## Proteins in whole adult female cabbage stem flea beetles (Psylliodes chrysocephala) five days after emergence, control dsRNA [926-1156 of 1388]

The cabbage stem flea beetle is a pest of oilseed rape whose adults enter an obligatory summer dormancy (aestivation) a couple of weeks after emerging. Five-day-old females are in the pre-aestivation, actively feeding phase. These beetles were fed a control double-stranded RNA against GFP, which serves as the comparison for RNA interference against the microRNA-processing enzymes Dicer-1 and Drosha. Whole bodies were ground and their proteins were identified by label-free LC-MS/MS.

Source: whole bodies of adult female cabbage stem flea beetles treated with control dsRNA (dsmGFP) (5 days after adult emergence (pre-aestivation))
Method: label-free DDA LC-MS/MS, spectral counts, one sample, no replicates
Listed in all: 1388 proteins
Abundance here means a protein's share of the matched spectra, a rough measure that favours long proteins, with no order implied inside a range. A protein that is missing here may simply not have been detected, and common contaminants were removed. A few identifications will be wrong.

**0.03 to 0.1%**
gene	accession	protein
PSYICH_LOCUS10093	A0A9P0CZL7	Beta-glucuronidase
PSYICH_LOCUS10589	A0A9P0D3H4	Uncharacterized protein
PSYICH_LOCUS11482	A0A9P0D2P2	Galectin domain-containing protein
PSYICH_LOCUS11984	A0A9P0D4J6	Acetyl-CoA acetyltransferase
PSYICH_LOCUS12268	A0A9P0D6I8	Chromodomain-helicase-DNA-binding protein Mi-2 homolog
PSYICH_LOCUS13391	A0A9P0GGN8	von Willebrand factor A domain-containing protein 8
PSYICH_LOCUS14499	A0A9P0GG15	DNA damage-binding protein 1
PSYICH_LOCUS1654	A0A9P0CFF6	NTF2-related export protein
PSYICH_LOCUS2133	A0A9P0CHI1	Sec16 Sec23-binding domain-containing protein
PSYICH_LOCUS2134	A0A9P0CKM4	Aldose 1-epimerase
PSYICH_LOCUS2528	A0A9P0G8X2	Uncharacterized protein
PSYICH_LOCUS275	A0A9P0CGM0	Cuticular protein
PSYICH_LOCUS3990	A0A9P0G544	V-type proton ATPase subunit D
PSYICH_LOCUS5068	A0A9P0CS42	Tubulin-specific chaperone D
PSYICH_LOCUS608	A0A9P0CC70	Mitochondrial fission 1 protein
PSYICH_LOCUS8353	A0A9P0CWV3	SCP domain-containing protein
PSYICH_LOCUS8963	A0A9P0GAC3	NADP-dependent oxidoreductase domain-containing protein
PSYICH_LOCUS9178	A0A9P0CZV7	Eukaryotic peptide chain release factor subunit 1
PSYICH_LOCUS9742	A0A9P0D1Q4	NADH dehydrogenase [ubiquinone] 1 beta subcomplex subunit 10

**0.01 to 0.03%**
gene	accession	description
PSYICH_LOCUS10234	A0A9P0GHP7	40S ribosomal protein S27
PSYICH_LOCUS10305	A0A9P0CV26	26S proteasome non-ATPase regulatory subunit 14
PSYICH_LOCUS10365	A0A9P0D016	Peptidase S1 domain-containing protein
PSYICH_LOCUS10373	A0A9P0D358	Inositol-1-monophosphatase
PSYICH_LOCUS10401	A0A9P0CVX1	Ornithine aminotransferase
PSYICH_LOCUS10406	A0A9P0D181	Cytochrome b5
PSYICH_LOCUS10408	A0A9P0D0C8	NADH dehydrogenase [ubiquinone] iron-sulfur protein 5
PSYICH_LOCUS10432	A0A9P0GI51	Proteasome subunit beta
PSYICH_LOCUS1047	A0A9P0CEF3	Gamma-interferon-inducible lysosomal thiol reductase
PSYICH_LOCUS10499	A0A9P0D0A7	NAD(P)-binding domain-containing protein
PSYICH_LOCUS10509	A0A9P0GC71	Guanine deaminase
PSYICH_LOCUS10607	A0A9P0CWZ5	Receptor expression-enhancing protein
PSYICH_LOCUS10658	A0A9P0GFW2	Uncharacterized protein
PSYICH_LOCUS10710	A0A9P0D2I1	Carboxylesterase type B domain-containing protein
PSYICH_LOCUS10744	A0A9P0GI14	39S ribosomal protein L12, mitochondrial
PSYICH_LOCUS10874	A0A9P0GF75	GMP reductase
PSYICH_LOCUS1093	A0A9P0CFQ9	Exportin-2
PSYICH_LOCUS10947	A0A9P0GIN4	Cytochrome P450
PSYICH_LOCUS11012	A0A9P0D2C6	maleylacetoacetate isomerase
PSYICH_LOCUS11074	A0A9P0D4J9	cAMP-dependent protein kinase type II regulatory subunit
PSYICH_LOCUS1120	A0A9P0CD10	Dynactin subunit 1
PSYICH_LOCUS11207	A0A9P0D2R9	Methylthioribose-1-phosphate isomerase
PSYICH_LOCUS1123	A0A9P0G7H3	Firefly luciferase
PSYICH_LOCUS11264	A0A9P0D387	Uncharacterized protein
PSYICH_LOCUS11278	A0A9P0D5A4	K Homology domain-containing protein
PSYICH_LOCUS11303	A0A9P0CYY9	Apolipoprotein D
PSYICH_LOCUS11380	A0A9P0D6B1	ubiquitinyl hydrolase 1
PSYICH_LOCUS11403	A0A9P0GHE1	microsomal epoxide hydrolase
PSYICH_LOCUS11462	A0A9P0GIJ9	Protein ROP
PSYICH_LOCUS11603	A0A9P0D2Y6	Proteasome inhibitor PI31 subunit
PSYICH_LOCUS1164	A0A9P0CCG8	RHD domain-containing protein
PSYICH_LOCUS11710	A0A9P0D754	GrpE protein homolog
PSYICH_LOCUS11715	A0A9P0D4N8	Tubulin gamma chain
PSYICH_LOCUS11810	A0A9P0D575	NAD(P)-binding domain-containing protein
PSYICH_LOCUS11941	A0A9P0GKD8	Angiotensin-converting enzyme
PSYICH_LOCUS11968	A0A9P0D623	Mitochondrial-processing peptidase subunit alpha
PSYICH_LOCUS12085	A0A9P0D5W5	P-type Cu(+) transporter
PSYICH_LOCUS12125	A0A9P0D6B8	Enolase
PSYICH_LOCUS12261	A0A9P0GDE6	Ig-like domain-containing protein
PSYICH_LOCUS12282	A0A9P0GFM9	CRAL-TRIO domain-containing protein
PSYICH_LOCUS12343	A0A9P0GDV7	Aminopeptidase
PSYICH_LOCUS12517	A0A9P0GDG5	Alkylglycerone-phosphate synthase
PSYICH_LOCUS12585	A0A9P0D552	Uncharacterized protein
PSYICH_LOCUS12640	A0A9P0GFJ3	Amine oxidase
PSYICH_LOCUS12688	A0A9P0D9N3	Uncharacterized protein
PSYICH_LOCUS13313	A0A9P0GJA9	Cytochrome c oxidase subunit NDUFA4
PSYICH_LOCUS13330	A0A9P0D3R5	polyribonucleotide nucleotidyltransferase
PSYICH_LOCUS13398	A0A9P0D610	C-type lectin domain-containing protein
PSYICH_LOCUS13468	A0A9P0D9W1	AB hydrolase-1 domain-containing protein
PSYICH_LOCUS1353	A0A9P0CJX5	Large ribosomal subunit protein eL18
PSYICH_LOCUS138	A0A9P0G3V0	leucine--tRNA ligase
PSYICH_LOCUS13987	A0A9P0GJC4	Aldehyde dehydrogenase domain-containing protein
PSYICH_LOCUS14119	A0A9P0GI67	Arrestin C-terminal-like domain-containing protein
PSYICH_LOCUS14134	A0A9P0D599	NADH dehydrogenase [ubiquinone] 1 beta subcomplex subunit 5, mitochondrial
PSYICH_LOCUS1414	A0A9P0G5Q9	Tumor suppressor candidate 3
PSYICH_LOCUS14214	A0A9P0D501	Fatty acyl-CoA reductase
PSYICH_LOCUS14235	A0A9P0DBY1	Uncharacterized protein
PSYICH_LOCUS14270	A0A9P0GKC3	Ubiquitin-protein ligase E3A
PSYICH_LOCUS14399	A0A9P0D9W0	K Homology domain-containing protein
PSYICH_LOCUS14449	A0A9P0D858	ER membrane protein complex subunit 1
PSYICH_LOCUS14566	A0A9P0GMH9	E3 UFM1-protein ligase 1 homolog
PSYICH_LOCUS14671	A0A9P0D7Q9	CN hydrolase domain-containing protein
PSYICH_LOCUS14783	A0A9P0GI08	Importin subunit alpha
PSYICH_LOCUS14788	A0A9P0GHY6	Pyridoxal kinase
PSYICH_LOCUS14837	A0A9P0D4B7	Peptidase S1 domain-containing protein
PSYICH_LOCUS14868	A0A9P0DDE3	WD repeat-containing protein 61
PSYICH_LOCUS14897	A0A9P0GLV9	Acyl-CoA synthetase family member 3, mitochondrial
PSYICH_LOCUS14990	A0A9P0GIZ0	folate gamma-glutamyl hydrolase
PSYICH_LOCUS1500	A0A9P0CHZ6	NADH dehydrogenase [ubiquinone] 1 alpha subcomplex subunit 13
PSYICH_LOCUS15037	A0A9P0D806	Proteasome subunit alpha type
PSYICH_LOCUS15130	A0A9P0DBA3	Uncharacterized protein
PSYICH_LOCUS15230	A0A9P0D6V0	Armadillo segment polarity protein
PSYICH_LOCUS15251	A0A9P0DEC9	Fatty acyl-CoA reductase
PSYICH_LOCUS15298	A0A9P0GMN0	EGF-like domain-containing protein
PSYICH_LOCUS153	A0A9P0G791	C-type lectin domain-containing protein
PSYICH_LOCUS15318	A0A9P0DFJ9	Amino acid transporter
PSYICH_LOCUS15343	A0A9P0GNT6	Flocculation protein FLO11
PSYICH_LOCUS15540	A0A9P0GL22	Methenyltetrahydrofolate synthase domain-containing protein
PSYICH_LOCUS15705	A0A9P0D7K9	Uncharacterized protein
PSYICH_LOCUS15766	A0A9P0GJJ8	Laminin G domain-containing protein
PSYICH_LOCUS1643	A0A9P0CAT5	Peptidase S1 domain-containing protein
PSYICH_LOCUS1721	A0A9P0CLJ3	Glutaredoxin 3
PSYICH_LOCUS1737	A0A9P0CEC0	RNA helicase
PSYICH_LOCUS1769	A0A9P0CE28	Carboxylic ester hydrolase
PSYICH_LOCUS1839	A0A9P0G8K2	Annexin
PSYICH_LOCUS1867	A0A9P0CDR0	RNA-splicing ligase RtcB homolog
PSYICH_LOCUS2008	A0A9P0G7A7	glutathione transferase
PSYICH_LOCUS2055	A0A9P0G341	Ribose-phosphate pyrophosphokinase N-terminal domain-containing protein
PSYICH_LOCUS2141	A0A9P0G843	V-type proton ATPase subunit F
PSYICH_LOCUS2182	A0A9P0G350	Peptidase S1 domain-containing protein
PSYICH_LOCUS2325	A0A9P0CFD0	Mitochondrial carrier-like protein 2
PSYICH_LOCUS2358	A0A9P0G4B4	6-phosphogluconolactonase
PSYICH_LOCUS2366	A0A9P0G808	Integrin beta
PSYICH_LOCUS2447	A0A9P0CIE5	proteasome endopeptidase complex
PSYICH_LOCUS2495	A0A9P0G814	Nucleoplasmin core domain-containing protein
PSYICH_LOCUS2537	A0A9P0CD73	Uncharacterized protein
PSYICH_LOCUS2589	A0A9P0G961	Lipase domain-containing protein
PSYICH_LOCUS2646	A0A9P0CGL0	SEC7 domain-containing protein
PSYICH_LOCUS2662	A0A9P0CN94	T-complex protein 1 subunit eta
PSYICH_LOCUS2665	A0A9P0CNN4	MYND-type domain-containing protein
PSYICH_LOCUS2679	A0A9P0CFR0	Uncharacterized protein
PSYICH_LOCUS2684	A0A9P0CKC7	RCC1-like domain-containing protein
PSYICH_LOCUS2705	A0A9P0CIU7	RRM domain-containing protein
PSYICH_LOCUS2749	A0A9P0G3W2	Ku70/Ku80 N-terminal alpha/beta domain-containing protein
PSYICH_LOCUS279	A0A9P0G2V7	Protein SEC13 homolog
PSYICH_LOCUS2829	A0A9P0CFX1	Riboflavin kinase
PSYICH_LOCUS2930	A0A9P0CCM1	F-actin-capping protein subunit alpha
PSYICH_LOCUS2937	A0A9P0CJ59	U5 small nuclear ribonucleoprotein 200 kDa helicase
PSYICH_LOCUS3043	A0A9P0G4P8	CHK kinase-like domain-containing protein
PSYICH_LOCUS3096	A0A9P0CQF1	Cullin-1
PSYICH_LOCUS3132	A0A9P0CGI2	Carboxypeptidase Q
PSYICH_LOCUS3245	A0A9P0CL48	Glycylpeptide N-tetradecanoyltransferase
PSYICH_LOCUS3267	A0A9P0GA33	BZIP domain-containing protein
PSYICH_LOCUS3268	A0A9P0CLK8	Uncharacterized protein
PSYICH_LOCUS3341	A0A9P0CMZ5	Dynein light intermediate chain
PSYICH_LOCUS3350	A0A9P0CMN3	Actin-related protein 3
PSYICH_LOCUS346	A0A9P0CGB7	Myrosinase 1-like
PSYICH_LOCUS3482	A0A9P0G8Q3	UDP-glucuronosyltransferase
PSYICH_LOCUS3564	A0A9P0G9B8	VWFC domain-containing protein
PSYICH_LOCUS3732	A0A9P0G5H9	MD-2-related lipid-recognition domain-containing protein
PSYICH_LOCUS385	A0A9P0CJT4	omega-amidase
PSYICH_LOCUS3884	A0A9P0CPU7	Serine carboxypeptidase
PSYICH_LOCUS4049	A0A9P0GAD8	RING-type E3 ubiquitin transferase
PSYICH_LOCUS4060	A0A9P0G918	Dpy-30-like protein
PSYICH_LOCUS4130	A0A9P0GA30	Sulfatase N-terminal domain-containing protein
PSYICH_LOCUS4179	A0A9P0CGT5	DRBM domain-containing protein
PSYICH_LOCUS418	A0A9P0CGD7	Salivary secreted peptide
PSYICH_LOCUS4274	A0A9P0CJ77	Prolyl endopeptidase
PSYICH_LOCUS4356	A0A9P0CH54	Histone deacetylase domain-containing protein
PSYICH_LOCUS4373	A0A9P0CIX8	Ubiquitin-like domain-containing protein
PSYICH_LOCUS4431	A0A9P0CR68	Hyaluronan/mRNA-binding protein domain-containing protein
PSYICH_LOCUS4508	A0A9P0G846	Large ribosomal subunit protein uL22
PSYICH_LOCUS4512	A0A9P0CRX6	Signal recognition particle subunit SRP72
PSYICH_LOCUS4542	A0A9P0G694	Protein phosphatase 1 regulatory subunit 37
PSYICH_LOCUS4697	A0A9P0CJN8	Contactin
PSYICH_LOCUS4704	A0A9P0G6I3	Caprin-1 dimerization domain-containing protein
PSYICH_LOCUS4754	A0A9P0CKP9	Uncharacterized protein
PSYICH_LOCUS4845	A0A9P0G6A4	Glutamate receptor ionotropic, kainate 2
PSYICH_LOCUS4900	A0A9P0CI65	CAAX prenyl protease
PSYICH_LOCUS497	A0A9P0CCH7	Phosphoserine phosphatase
PSYICH_LOCUS503	A0A9P0CHH5	Fatty acyl-CoA reductase
PSYICH_LOCUS5072	A0A9P0CPT1	Short-chain specific acyl-CoA dehydrogenase, mitochondrial
PSYICH_LOCUS5085	A0A9P0CQK9	Programmed cell death protein 6
PSYICH_LOCUS5132	A0A9P0GBV1	SHSP domain-containing protein
PSYICH_LOCUS5165	A0A9P0CR19	Uncharacterized protein
PSYICH_LOCUS518	A0A9P0G2X7	P-type domain-containing protein
PSYICH_LOCUS534	A0A9P0G5F2	Protein transport protein Sec24A
PSYICH_LOCUS5428	A0A9P0GC42	Uncharacterized protein
PSYICH_LOCUS5437	A0A9P0GCH6	Uncharacterized protein
PSYICH_LOCUS5657	A0A9P0CN80	endo-polygalacturonase
PSYICH_LOCUS5698	A0A9P0CMU8	TraB domain-containing protein
PSYICH_LOCUS5714	A0A9P0CS99	Eukaryotic translation initiation factor 3 subunit K
PSYICH_LOCUS58	A0A9P0CDR7	Trimeric intracellular cation channel type 1B.1
PSYICH_LOCUS5800	A0A9P0CS29	NADH dehydrogenase [ubiquinone] 1 alpha subcomplex subunit 7
PSYICH_LOCUS5968	A0A9P0GD16	Iron-sulfur clusters transporter ABCB7, mitochondrial
PSYICH_LOCUS5984	A0A9P0G9K5	Ras-related protein Rab-14
PSYICH_LOCUS5988	A0A9P0GBQ8	Endopolygalacturonase
PSYICH_LOCUS6003	A0A9P0CRT9	Ubiquitin-like domain-containing protein
PSYICH_LOCUS6057	A0A9P0CRV6	Uncharacterized protein
PSYICH_LOCUS6089	A0A9P0CS04	ADP-ribosylation factor-like protein 1
PSYICH_LOCUS6112	A0A9P0CR36	Vacuolar protein sorting-associated protein VTA1-like protein
PSYICH_LOCUS6135	A0A9P0CRA5	Uncharacterized protein
PSYICH_LOCUS6275	A0A9P0CRP8	Protein stunted-like
PSYICH_LOCUS6298	A0A9P0CRR9	Uncharacterized protein
PSYICH_LOCUS6307	A0A9P0CRS8	Aminopeptidase
PSYICH_LOCUS6315	A0A9P0CW18	GH16 domain-containing protein
PSYICH_LOCUS6368	A0A9P0CR72	Peptidase S1 domain-containing protein
PSYICH_LOCUS6504	A0A9P0CU23	Transglutaminase-like domain-containing protein
PSYICH_LOCUS6745	A0A9P0GC70	Alpha-N-acetylglucosaminidase
PSYICH_LOCUS7028	A0A9P0CP64	Actin-related protein 2
PSYICH_LOCUS7240	A0A9P0GAU6	Cytochrome b5 heme-binding domain-containing protein
PSYICH_LOCUS7788	A0A9P0GE48	MICOS complex subunit MIC13
PSYICH_LOCUS7859	A0A9P0CV52	C-type lectin domain-containing protein
PSYICH_LOCUS7881	A0A9P0G9J8	Uncharacterized protein
PSYICH_LOCUS7888	A0A9P0GF97	BAG domain-containing protein
PSYICH_LOCUS7928	A0A9P0GDS0	Guanine nucleotide-binding protein G(O) subunit alpha
PSYICH_LOCUS7937	A0A9P0GDW4	3-hydroxyisobutyryl-CoA hydrolase, mitochondrial
PSYICH_LOCUS7958	A0A9P0CPS0	GTP cyclohydrolase 1
PSYICH_LOCUS8010	A0A9P0CRX5	RNA helicase
PSYICH_LOCUS8081	A0A9P0D0A3	Histone H3
PSYICH_LOCUS8199	A0A9P0D0I6	Serine/threonine protein phosphatase 2A regulatory subunit
PSYICH_LOCUS8206	A0A9P0CW07	Fatty acyl-CoA reductase
PSYICH_LOCUS8314	A0A9P0CXF2	Scavenger receptor class B member 1
PSYICH_LOCUS8444	A0A9P0CSQ2	26S proteasome non-ATPase regulatory subunit 4
PSYICH_LOCUS8477	A0A9P0D1U8	long-chain-fatty-acid--CoA ligase
PSYICH_LOCUS8487	A0A9P0CVI8	Reelin domain-containing protein
PSYICH_LOCUS8565	A0A9P0D0J9	Collagen IV NC1 domain-containing protein
PSYICH_LOCUS8576	A0A9P0CYU8	Alcohol dehydrogenase
PSYICH_LOCUS8580	A0A9P0CX68	Carboxylic ester hydrolase
PSYICH_LOCUS8585	A0A9P0D2M0	Prefoldin subunit 2
PSYICH_LOCUS8586	A0A9P0D0X1	CRAL-TRIO domain-containing protein
PSYICH_LOCUS8731	A0A9P0CXS5	Mitochondrial import inner membrane translocase subunit
PSYICH_LOCUS8768	A0A9P0CWW1	ATP-dependent RNA helicase
PSYICH_LOCUS892	A0A9P0CGI8	Uncharacterized protein
PSYICH_LOCUS8992	A0A9P0CZA2	Ubiquitin-like protein NEDD8
PSYICH_LOCUS9235	A0A9P0GFQ7	NADP-dependent oxidoreductase domain-containing protein
PSYICH_LOCUS9288	A0A9P0GCI5	Glycine cleavage system H protein
PSYICH_LOCUS9331	A0A9P0CU49	Probable NADH dehydrogenase [ubiquinone] iron-sulfur protein 7, mitochondrial
PSYICH_LOCUS9443	A0A9P0GAA9	Calcium-binding mitochondrial carrier protein Aralar1
PSYICH_LOCUS947	A0A9P0G6F4	40S ribosomal protein S26
PSYICH_LOCUS9496	A0A9P0D060	C-type lectin domain-containing protein
PSYICH_LOCUS9591	A0A9P0GGQ3	Uncharacterized protein
PSYICH_LOCUS9713	A0A9P0CZS3	Alcohol dehydrogenase
PSYICH_LOCUS9737	A0A9P0D0L5	Larval cuticle protein A2B
PSYICH_LOCUS9745	A0A9P0D0X7	Uncharacterized protein
PSYICH_LOCUS9753	A0A9P0CZT5	Enoyl-[acyl-carrier-protein] reductase, mitochondrial
PSYICH_LOCUS9761	A0A9P0CWY4	Mitochondrial dicarboxylate carrier
PSYICH_LOCUS9784	A0A9P0D172	Complex III subunit 9
PSYICH_LOCUS9884	A0A9P0GHM4	Pyrroline-5-carboxylate reductase
PSYICH_LOCUS9915	A0A9P0D4S7	Protein takeout
PSYICH_LOCUS9933	A0A9P0GGU6	Polyadenylate-binding protein
PSYICH_LOCUS9972	A0A9P0CX04	Disks large 1 tumor suppressor protein